# gltK Glutamate/aspartate import permease protein GltK in Escherichia coli

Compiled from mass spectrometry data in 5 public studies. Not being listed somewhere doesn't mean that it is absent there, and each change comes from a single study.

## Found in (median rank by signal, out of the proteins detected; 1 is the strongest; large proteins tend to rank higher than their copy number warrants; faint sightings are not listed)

• biofilm — #1400 of 2400 (1 study)

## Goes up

• relA spoT double mutant vs wild type [Escherichia coli MG1655 cultures grown to mid-log phase]: 4.8-fold (n=3)

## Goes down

• nitroxoline-resistant mutant M1 vs wild type [Escherichia coli ATCC 25922 grown to early stationary phase in Mueller-Hinton broth]: 7.7-fold (n=4)
• nitroxoline-resistant mutant M7 vs wild type [Escherichia coli ATCC 25922 grown to early stationary phase in Mueller-Hinton broth]: 5.3-fold (n=4)
• nitroxoline-resistant mutant M10 vs wild type [Escherichia coli ATCC 25922 grown to early stationary phase in Mueller-Hinton broth]: quantified only in wild type (n=4)
• corramycin (0.125x MIC) vs DMSO [Escherichia coli ATCC 25922 cells grown in LB to early stationary phase]: 2-fold (n=4)
• tolC ybjP double deletion vs wild type, exponential phase [Escherichia coli BW25113 cells grown in Mueller Hinton broth, exponential phase]: 3-fold (n=3)
• tolC ybjP double deletion vs wild type, stationary phase [Escherichia coli BW25113 cells grown in Mueller Hinton broth, stationary phase]: 3.4-fold (n=3)